## Zea mays atpE ATP synthase epsilon chain, chloroplastic

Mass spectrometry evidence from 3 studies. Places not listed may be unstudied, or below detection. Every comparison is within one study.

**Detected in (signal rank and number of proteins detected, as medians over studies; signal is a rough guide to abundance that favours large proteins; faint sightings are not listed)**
leaf | rank 260 of 1200 (1 study)
leaf (Zea mays with Bipolaris maydis) | rank 330 of 680 (1 study)

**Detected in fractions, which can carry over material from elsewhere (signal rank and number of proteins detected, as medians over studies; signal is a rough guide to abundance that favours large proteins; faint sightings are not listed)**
leaf, depleted of abundant proteins | rank 460 of 2100 (1 study)